Proteome of human Huh7 hepatoma cells 24 hours after MERS-CoV infection (rows 1–342 of 6856)

Middle East respiratory syndrome coronavirus (MERS-CoV) is a highly pathogenic betacoronavirus that replicates well in the human hepatoma line Huh7. Cells were infected at a multiplicity of one virus per cell and harvested 24 hours later. Whole-cell proteins were quantified with TMTpro isobaric labelling, searching both human and viral sequences.

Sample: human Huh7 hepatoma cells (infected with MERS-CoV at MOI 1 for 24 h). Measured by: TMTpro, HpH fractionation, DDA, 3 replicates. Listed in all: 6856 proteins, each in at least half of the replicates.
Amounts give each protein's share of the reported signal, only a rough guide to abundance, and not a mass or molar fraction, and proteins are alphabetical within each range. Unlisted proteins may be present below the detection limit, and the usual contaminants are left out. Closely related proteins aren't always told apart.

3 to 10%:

| Gene | Protein |
| --- | --- |
| N | Nucleoprotein |

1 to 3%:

| Gene | Description |
| --- | --- |
| H4C1 | Histone H4 |

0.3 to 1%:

| Gene name | Description | Matched species |
| --- | --- | --- |
| CALR | Calreticulin | Homo sapiens |
| EEF2 | Elongation factor 2 | Homo sapiens |
| FASN | Fatty acid synthase | Homo sapiens |
| GAPDH | Glyceraldehyde-3-phosphate dehydrogenase | Homo sapiens |
| H3-3A | Histone H3.3 | Homo sapiens |
| HNRNPU | Heterogeneous nuclear ribonucleoprotein U | Homo sapiens |
| HSP90B1 | Endoplasmin | Homo sapiens |
| HSPA5 | Endoplasmic reticulum chaperone BiP | Homo sapiens |
| HSPA9 | Stress-70 protein, mitochondrial | Homo sapiens |
| HSPD1 | 60 kDa heat shock protein, mitochondrial | Homo sapiens |
| KRT18 | Keratin, type I cytoskeletal 18 | Homo sapiens |
| MYH9 | Myosin-9 | Homo sapiens |
| NCL | Nucleolin | Homo sapiens |
| NPM1 | Nucleophosmin | Homo sapiens |
| P4HB | Protein disulfide-isomerase | Homo sapiens |
| PDIA3 | Protein disulfide-isomerase A3 | Homo sapiens |
| PDIA4 | Protein disulfide-isomerase A4 | Homo sapiens |
| PRKDC | DNA-dependent protein kinase catalytic subunit | Homo sapiens |
| RRBP1 | Ribosome-binding protein 1 | Homo sapiens |
| S | Spike glycoprotein | Middle East respiratory syndrome-related coronavirus |
| SPTAN1 | Spectrin alpha chain, non-erythrocytic 1 | Homo sapiens |
| SPTBN1 | Spectrin beta chain, non-erythrocytic 1 | Homo sapiens |

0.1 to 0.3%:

| Gene | Name | Matched species |
| --- | --- | --- |
| ACSL4 | Long-chain-fatty-acid--CoA ligase 4 | Homo sapiens |
| ACTN4 | Alpha-actinin-4 | Homo sapiens |
| ADAR | Double-stranded RNA-specific adenosine deaminase | Homo sapiens |
| AHCY | Adenosylhomocysteinase | Homo sapiens |
| AHNAK | Neuroblast differentiation-associated protein AHNAK | Homo sapiens |
| ALDH18A1 | Delta-1-pyrroline-5-carboxylate synthase | Homo sapiens |
| ALDOA | Fructose-bisphosphate aldolase A | Homo sapiens |
| ANXA2 | Annexin A2 | Homo sapiens |
| ANXA6 | Annexin A6 | Homo sapiens |
| ATP1A1 | Sodium/potassium-transporting ATPase subunit alpha-1 | Homo sapiens |
| ATP2A2 | Sarcoplasmic/endoplasmic reticulum calcium ATPase 2 | Homo sapiens |
| ATP5F1A | ATP synthase F(1) complex subunit alpha, mitochondrial | Homo sapiens |
| ATP5F1B | ATP synthase F(1) complex subunit beta, mitochondrial | Homo sapiens |
| CALM1 | Calmodulin-1 | Homo sapiens |
| CALU | Calumenin | Homo sapiens |
| CANX | Calnexin | Homo sapiens |
| CKAP4 | Cytoskeleton-associated protein 4 | Homo sapiens |
| CLTC | Clathrin heavy chain 1 | Homo sapiens |
| DDX21 | Nucleolar RNA helicase 2 | Homo sapiens |
| DYNC1H1 | Cytoplasmic dynein 1 heavy chain 1 | Homo sapiens |
| ECHS1 | Enoyl-CoA hydratase, mitochondrial | Homo sapiens |
| EEF1A1 | Elongation factor 1-alpha 1 | Homo sapiens |
| EEF1G | Elongation factor 1-gamma | Homo sapiens |
| EIF3A | Eukaryotic translation initiation factor 3 subunit A | Homo sapiens |
| EIF4A1 | Eukaryotic initiation factor 4A-I | Homo sapiens |
| ENO1 | Alpha-enolase | Homo sapiens |
| EPRS1 | Bifunctional glutamate/proline--tRNA ligase | Homo sapiens |
| ETFB | Electron transfer flavoprotein subunit beta | Homo sapiens |
| FLNA | Filamin-A | Homo sapiens |
| FLNB | Filamin-B | Homo sapiens |
| GANAB | Neutral alpha-glucosidase AB | Homo sapiens |
| GCN1 | Stalled ribosome sensor GCN1 | Homo sapiens |
| GOT2 | Aspartate aminotransferase, mitochondrial | Homo sapiens |
| H1-5 | Histone H1.5 | Homo sapiens |
| H2BC18 | Histone H2B type 2-F | Homo sapiens |
| H3-7 | Histone H3-7 | Homo sapiens |
| HADHA | Trifunctional enzyme subunit alpha, mitochondrial | Homo sapiens |
| HMGB1 | High mobility group protein B1 | Homo sapiens |
| HNRNPA1 | Heterogeneous nuclear ribonucleoprotein A1 | Homo sapiens |
| HNRNPA2B1 | Heterogeneous nuclear ribonucleoproteins A2/B1 | Homo sapiens |
| HNRNPC | Heterogeneous nuclear ribonucleoproteins C1/C2 | Homo sapiens |
| HNRNPK | Heterogeneous nuclear ribonucleoprotein K | Homo sapiens |
| HNRNPL | Heterogeneous nuclear ribonucleoprotein L | Homo sapiens |
| HNRNPM | Heterogeneous nuclear ribonucleoprotein M | Homo sapiens |
| HSD17B4 | Peroxisomal multifunctional enzyme type 2 | Homo sapiens |
| HSP90AA1 | Heat shock protein HSP 90-alpha | Homo sapiens |
| HSP90AB1 | Heat shock protein HSP 90-beta | Homo sapiens |
| HSPA8 | Heat shock cognate 71 kDa protein | Homo sapiens |
| HSPB1 | Heat shock protein beta-1 | Homo sapiens |
| HSPE1 | 10 kDa heat shock protein, mitochondrial | Homo sapiens |
| HYOU1 | Hypoxia up-regulated protein 1 | Homo sapiens |
| IGF2BP1 | Insulin-like growth factor 2 mRNA-binding protein 1 | Homo sapiens |
| IMMT | MICOS complex subunit MIC60 | Homo sapiens |
| KTN1 | Kinectin | Homo sapiens |
| LMNA | Prelamin-A/C | Homo sapiens |
| LMNB1 | Lamin-B1 | Homo sapiens |
| LRPPRC | Leucine-rich PPR motif-containing protein, mitochondrial | Homo sapiens |
| M | Membrane protein | Middle East respiratory syndrome-related coronavirus |
| MAP4 | Microtubule-associated protein 4 | Homo sapiens |
| MATR3 | Matrin-3 | Homo sapiens |
| MDH2 | Malate dehydrogenase, mitochondrial | Homo sapiens |
| MKI67 | Proliferation marker protein Ki-67 | Homo sapiens |
| MTTP | Microsomal triglyceride transfer protein large subunit | Homo sapiens |
| MYH10 | Myosin-10 | Homo sapiens |
| NONO | Non-POU domain-containing octamer-binding protein | Homo sapiens |
| ns3c | NS3C protein | Middle East respiratory syndrome-related coronavirus |
| PARP1 | Poly [ADP-ribose] polymerase 1 | Homo sapiens |
| PC | Pyruvate carboxylase, mitochondrial | Homo sapiens |
| PFN1 | Profilin-1 | Homo sapiens |
| PHB2 | Prohibitin-2 | Homo sapiens |
| PKM | Pyruvate kinase PKM | Homo sapiens |
| PLEC | Plectin | Homo sapiens |
| PPIA | Peptidyl-prolyl cis-trans isomerase A | Homo sapiens |
| PPIB | Peptidyl-prolyl cis-trans isomerase B | Homo sapiens |
| PRDX1 | Peroxiredoxin-1 | Homo sapiens |
| PRKCSH | Glucosidase 2 subunit beta | Homo sapiens |
| PRPF8 | Pre-mRNA-processing-splicing factor 8 | Homo sapiens |
| RPL10A | Large ribosomal subunit protein uL1 | Homo sapiens |
| RPL18A | Large ribosomal subunit protein eL20 | Homo sapiens |
| RPL21 | Large ribosomal subunit protein eL21 | Homo sapiens |
| RPL3 | Large ribosomal subunit protein uL3 | Homo sapiens |
| RPL4 | Large ribosomal subunit protein uL4 | Homo sapiens |
| RPL6 | Large ribosomal subunit protein eL6 | Homo sapiens |
| RPL7 | Large ribosomal subunit protein uL30 | Homo sapiens |
| RPL7A | Large ribosomal subunit protein eL8 | Homo sapiens |
| RPN1 | Dolichyl-diphosphooligosaccharide--protein glycosyltransferase subunit 1 | Homo sapiens |
| RPS19 | Small ribosomal subunit protein eS19 | Homo sapiens |
| RPS3 | Small ribosomal subunit protein uS3 | Homo sapiens |
| RPS3A | Small ribosomal subunit protein eS1 | Homo sapiens |
| RPS9 | Small ribosomal subunit protein uS4 | Homo sapiens |
| SCP2 | Sterol carrier protein 2 | Homo sapiens |
| SFPQ | Splicing factor, proline- and glutamine-rich | Homo sapiens |
| SLC25A3 | Solute carrier family 25 member 3 | Homo sapiens |
| SND1 | Staphylococcal nuclease domain-containing protein 1 | Homo sapiens |
| SNRNP200 | U5 small nuclear ribonucleoprotein 200 kDa helicase | Homo sapiens |
| TLN1 | Talin-1 | Homo sapiens |
| TPI1 | Triosephosphate isomerase | Homo sapiens |
| TPR | Nucleoprotein TPR | Homo sapiens |
| TRIM28 | Transcription intermediary factor 1-beta | Homo sapiens |
| TUFM | Elongation factor Tu, mitochondrial | Homo sapiens |
| VCP | Transitional endoplasmic reticulum ATPase | Homo sapiens |
| VDAC1 | Non-selective voltage-gated ion channel VDAC1 | Homo sapiens |
| XRCC5 | X-ray repair cross-complementing protein 5 | Homo sapiens |
| XRCC6 | X-ray repair cross-complementing protein 6 | Homo sapiens |

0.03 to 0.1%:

| Gene | Name |
| --- | --- |
| AARS1 | Alanine--tRNA ligase, cytoplasmic |
| ABCD3 | ATP-binding cassette sub-family D member 3 |
| ACAA2 | 3-ketoacyl-CoA thiolase, mitochondrial |
| ACACA | Acetyl-CoA carboxylase 1 |
| ACADSB | Short/branched chain specific acyl-CoA dehydrogenase, mitochondrial |
| ACADVL | Very long-chain specific acyl-CoA dehydrogenase, mitochondrial |
| ACIN1 | Apoptotic chromatin condensation inducer in the nucleus |
| ACLY | ATP-citrate synthase |
| ACO2 | Aconitate hydratase, mitochondrial |
| ACSL3 | Fatty acid CoA ligase Acsl3 |
| ADH5 | Alcohol dehydrogenase class-3 |
| AFG3L2 | Mitochondrial inner membrane m-AAA protease component AFG3L2 |
| AGPS | Alkyldihydroxyacetonephosphate synthase, peroxisomal |
| AIFM1 | Apoptosis-inducing factor 1, mitochondrial |
| ALDH1A1 | Aldehyde dehydrogenase 1A1 |
| ALDH2 | Aldehyde dehydrogenase, mitochondrial |
| ALDH4A1 | Delta-1-pyrroline-5-carboxylate dehydrogenase, mitochondrial |
| ALDH6A1 | Methylmalonate-semialdehyde/malonate-semialdehyde dehydrogenase [acylating], mitochondrial |
| ALDH7A1 | Alpha-aminoadipic semialdehyde dehydrogenase |
| ATIC | Bifunctional purine biosynthesis protein ATIC |
| BCLAF1 | Bcl-2-associated transcription factor 1 |
| CALD1 | Caldesmon |
| CAND1 | Cullin-associated NEDD8-dissociated protein 1 |
| CAP1 | Adenylyl cyclase-associated protein 1 |
| CAT | Catalase |
| CCAR2 | Cell cycle and apoptosis regulator protein 2 |
| CCT2 | T-complex protein 1 subunit beta |
| CCT3 | T-complex protein 1 subunit gamma |
| CCT4 | T-complex protein 1 subunit delta |
| CCT5 | T-complex protein 1 subunit epsilon |
| CCT6A | T-complex protein 1 subunit zeta |
| CCT8 | T-complex protein 1 subunit theta |
| CHD4 | Chromodomain-helicase-DNA-binding protein 4 |
| COPA | Coatomer subunit alpha |
| COPB1 | Coatomer subunit beta |
| COPB2 | Coatomer subunit beta' |
| CS | Citrate synthase, mitochondrial |
| CSE1L | Exportin-2 |
| CTSD | Cathepsin D |
| DBN1 | Drebrin |
| DDB1 | DNA damage-binding protein 1 |
| DDX3X | ATP-dependent RNA helicase DDX3X |
| DDX5 | Probable ATP-dependent RNA helicase DDX5 |
| DHX15 | ATP-dependent RNA helicase DHX15 |
| DHX30 | ATP-dependent RNA helicase DHX30 |
| DHX9 | ATP-dependent RNA helicase A |
| DLD | Dihydrolipoyl dehydrogenase, mitochondrial |
| DLST | Dihydrolipoyllysine-residue succinyltransferase component of 2-oxoglutarate dehydrogenase complex, mitochondrial |
| DSP | Desmoplakin |
| EEA1 | Early endosome antigen 1 |
| EFTUD2 | 116 kDa U5 small nuclear ribonucleoprotein component |
| EHHADH | Peroxisomal bifunctional enzyme |
| EIF3B | Eukaryotic translation initiation factor 3 subunit B |
| EIF4A3 | Eukaryotic initiation factor 4A-III |
| EIF4G1 | Eukaryotic translation initiation factor 4 gamma 1 |
| EIF5A | Eukaryotic translation initiation factor 5A-1 |
| EPB41L2 | Band 4.1-like protein 2 |
| ERLIN1 | Erlin-1 |
| ERP29 | Endoplasmic reticulum resident protein 29 |
| ETFA | Electron transfer flavoprotein subunit alpha, mitochondrial |
| FH | Fumarate hydratase, mitochondrial |
| FKBP4 | Peptidyl-prolyl cis-trans isomerase FKBP4 |
| FUS | RNA-binding protein FUS |
| GARS1 | Glycine--tRNA ligase |
| GOLGA4 | Golgin subfamily A member 4 |
| GOLGB1 | Golgin subfamily B member 1 |
| GPI | Glucose-6-phosphate isomerase |
| GSTP1 | Glutathione S-transferase P |
| HADHB | Trifunctional enzyme subunit beta, mitochondrial |
| HDLBP | Vigilin |
| HNRNPA3 | Heterogeneous nuclear ribonucleoprotein A3 |
| HNRNPD | Heterogeneous nuclear ribonucleoprotein D0 |
| HSD17B11 | Estradiol 17-beta-dehydrogenase 11 |
| HSPA1A | Heat shock 70 kDa protein 1A |
| HSPA4 | Heat shock 70 kDa protein 4 |
| HSPH1 | Heat shock protein 105 kDa |
| HUWE1 | E3 ubiquitin-protein ligase HUWE1 |
| IARS1 | Isoleucine--tRNA ligase, cytoplasmic |
| IARS2 | Isoleucine--tRNA ligase, mitochondrial |
| IDH1 | Isocitrate dehydrogenase [NADP] cytoplasmic |
| IDH2 | Isocitrate dehydrogenase [NADP], mitochondrial |
| ILF3 | Interleukin enhancer-binding factor 3 |
| IMPDH2 | Inosine-5'-monophosphate dehydrogenase 2 |
| IQGAP1 | Ras GTPase-activating-like protein IQGAP1 |
| IQGAP2 | Ras GTPase-activating-like protein IQGAP2 |
| ITGB1 | Integrin beta-1 |
| KARS1 | Lysine--tRNA ligase |
| KPNB1 | Importin subunit beta-1 |
| LAP3 | Cytosol aminopeptidase |
| LDHA | L-lactate dehydrogenase A chain |
| LETM1 | Mitochondrial proton/calcium exchanger protein |
| LMNB2 | Lamin-B2 |
| LONP1 | Lon protease homolog, mitochondrial |
| LRPAP1 | Alpha-2-macroglobulin receptor-associated protein |
| LRRC59 | Leucine-rich repeat-containing protein 59 |
| MARCKS | Myristoylated alanine-rich C-kinase substrate |
| MCCC2 | Methylcrotonoyl-CoA carboxylase beta chain, mitochondrial |
| MCM3 | DNA replication licensing factor MCM3 |
| MIA3 | Transport and Golgi organization protein 1 homolog |
| MTHFD1 | C-1-tetrahydrofolate synthase, cytoplasmic |
| MYBBP1A | Myb-binding protein 1A |
| NHERF1 | Na(+)/H(+) exchange regulatory cofactor NHE-RF1 |
| NNT | NAD(P) transhydrogenase, mitochondrial |
| NOLC1 | Nucleolar and coiled-body phosphoprotein 1 |
| NOP2 | 28S rRNA (cytosine(4447)-C(5))-methyltransferase |
| NOP56 | Nucleolar protein 56 |
| NQO1 | NAD(P)H dehydrogenase [quinone] 1 |
| NUDC | Nuclear migration protein nudC |
| NUMA1 | Nuclear mitotic apparatus protein 1 |
| NUP205 | Nuclear pore complex protein Nup205 |
| NUP210 | Nuclear pore membrane glycoprotein 210 |
| NUP93 | Nuclear pore complex protein Nup93 |
| NUP98 | Nuclear pore complex protein Nup98-Nup96 |
| P4HA1 | Prolyl 4-hydroxylase subunit alpha-1 |
| PABPC1 | Polyadenylate-binding protein 1 |
| PABPC4 | Polyadenylate-binding protein 4 |
| PDCD11 | Protein RRP5 homolog |
| PDCD6IP | Programmed cell death 6-interacting protein |
| PDHA1 | Pyruvate dehydrogenase E1 component subunit alpha, somatic form, mitochondrial |
| PDIA6 | Protein disulfide-isomerase A6 |
| PGK1 | Phosphoglycerate kinase 1 |
| PHB1 | Prohibitin 1 |
| PHGDH | D-3-phosphoglycerate dehydrogenase |
| PLIN2 | Perilipin-2 |
| POR | NADPH--cytochrome P450 reductase |
| PRDX3 | Thioredoxin-dependent peroxide reductase, mitochondrial |
| PRDX6 | Peroxiredoxin-6 |
| PSMD1 | 26S proteasome non-ATPase regulatory subunit 1 |
| PSMD11 | 26S proteasome non-ATPase regulatory subunit 11 |
| PSMD2 | 26S proteasome non-ATPase regulatory subunit 2 |
| PTBP1 | Polypyrimidine tract-binding protein 1 |
| PTMS | Parathymosin |
| PYCR1 | Pyrroline-5-carboxylate reductase 1, mitochondrial |
| QARS1 | Glutamine--tRNA ligase |
| RAB1A | Ras-related protein Rab-1A |
| RACK1 | Small ribosomal subunit protein RACK1 |
| RALY | RNA-binding protein Raly |
| RANBP2 | E3 SUMO-protein ligase RanBP2 |
| RBM14 | RNA-binding protein 14 |
| RBM28 | RNA-binding protein 28 |
| RPL13 | Large ribosomal subunit protein eL13 |
| RPL13A | Large ribosomal subunit protein uL13 |
| RPL15 | Large ribosomal subunit protein eL15 |
| RPL17 | Large ribosomal subunit protein uL22 |
| RPL19 | Large ribosomal subunit protein eL19 |
| RPL23 | Large ribosomal subunit protein uL14 |
| RPL23A | Large ribosomal subunit protein uL23 |
| RPL28 | Large ribosomal subunit protein eL28 |
| RPL35A | Large ribosomal subunit protein eL33 |
| RPL5 | Large ribosomal subunit protein uL18 |
| RPL8 | Large ribosomal subunit protein uL2 |
| RPL9 | Large ribosomal subunit protein uL6 |
| RPLP0 | Large ribosomal subunit protein uL10 |
| RPLP2 | Large ribosomal subunit protein P2 |
| RPN2 | Dolichyl-diphosphooligosaccharide--protein glycosyltransferase subunit 2 |
| RPS10 | Small ribosomal subunit protein eS10 |
| RPS11 | Small ribosomal subunit protein uS17 |
| RPS13 | Small ribosomal subunit protein uS15 |
| RPS15 | Small ribosomal subunit protein uS19 |
| RPS15A | Small ribosomal subunit protein uS8 |
| RPS18 | Small ribosomal subunit protein uS13 |
| RPS2 | Small ribosomal subunit protein uS5 |
| RPS23 | Small ribosomal subunit protein uS12 |
| RPS4X | Small ribosomal subunit protein eS4, X isoform |
| RPS5 | Small ribosomal subunit protein uS7 |
| RPS6 | Small ribosomal subunit protein eS6 |
| RPS6KA3 | Ribosomal protein S6 kinase alpha-3 |
| RSL1D1 | Ribosomal L1 domain-containing protein 1 |
| SACM1L | Phosphatidylinositol-3-phosphatase SAC1 |
| SDHA | Succinate dehydrogenase [ubiquinone] flavoprotein subunit, mitochondrial |
| SEC31A | Protein transport protein Sec31A |
| SEPTIN9 | Septin-9 |
| SERBP1 | SERPINE1 mRNA-binding protein 1 |
| SERPINH1 | Serpin H1 |
| SF3B1 | Splicing factor 3B subunit 1 |
| SF3B2 | Splicing factor 3B subunit 2 |
| SF3B3 | Splicing factor 3B subunit 3 |
| SHMT2 | Serine hydroxymethyltransferase, mitochondrial |
| SLC25A20 | Mitochondrial carnitine/acylcarnitine carrier protein |
| SMC1A | Structural maintenance of chromosomes protein 1A |
| SMC2 | Structural maintenance of chromosomes protein 2 |
| SMC3 | Structural maintenance of chromosomes protein 3 |
| SOD2 | Superoxide dismutase [Mn], mitochondrial |
| SRSF1 | Serine/arginine-rich splicing factor 1 |
| SRSF3 | Serine/arginine-rich splicing factor 3 |
| STAU1 | Double-stranded RNA-binding protein Staufen homolog 1 |
| STIP1 | Stress-induced-phosphoprotein 1 |
| TALDO1 | Transaldolase |
| TBRG4 | FAST kinase domain-containing protein 4 |
| TCOF1 | Treacle protein |
| TCP1 | T-complex protein 1 subunit alpha |
| TFRC | Transferrin receptor protein 1 |
| THRAP3 | Thyroid hormone receptor-associated protein 3 |
| TJP2 | Tight junction protein 2 |
| TKT | Transketolase |
| TOMM70 | Mitochondrial import receptor subunit TOM70 |
| TOP1 | DNA topoisomerase 1 |
| TOP2A | DNA topoisomerase 2-alpha |
| TOP2B | DNA topoisomerase 2-beta |
| TRAP1 | Heat shock protein 75 kDa, mitochondrial |
| UBA1 | Ubiquitin-like modifier-activating enzyme 1 |
| UCHL1 | Ubiquitin carboxyl-terminal hydrolase isozyme L1 |
| UGGT1 | UDP-glucose:glycoprotein glucosyltransferase 1 |
| UPF1 | Regulator of nonsense transcripts 1 |
| UQCRC2 | Cytochrome b-c1 complex subunit 2, mitochondrial |
| UTRN | Utrophin |
| VAPA | Vesicle-associated membrane protein-associated protein A |
| VARS1 | Valine--tRNA ligase |
| VCL | Vinculin |
| VDAC2 | Non-selective voltage-gated ion channel VDAC2 |
| VDAC3 | Non-selective voltage-gated ion channel VDAC3 |
| VIL1 | Villin-1 |
| YARS1 | Tyrosine--tRNA ligase, cytoplasmic |
| YWHAE | 14-3-3 protein epsilon |

The viral nucleoprotein is the single most abundant protein, and the viral spike and membrane proteins also rank among the most abundant proteins, which reflects heavy viral protein synthesis at this stage. MERS-CoV is strongly cytopathic in these cells, so the host proteome may also reflect cells beginning to die.